Title: TXNRD1 Thioredoxin-disulfide reductase, Oryctolagus cuniculus [G1SKS9]

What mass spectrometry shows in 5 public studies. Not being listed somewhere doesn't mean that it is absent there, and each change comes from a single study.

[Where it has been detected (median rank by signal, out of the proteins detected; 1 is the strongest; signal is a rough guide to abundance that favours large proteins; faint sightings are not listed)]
  seminal plasma — rank 210 of 460 (1 study)
  heart left ventricle — rank 830 of 4300 (1 study)
  liver — rank 500 of 800 (3 studies, 500 to 710)
  liver (Oryctolagus cuniculus with Rabbit haemorrhagic disease virus) — rank 810 of 1200 (1 study)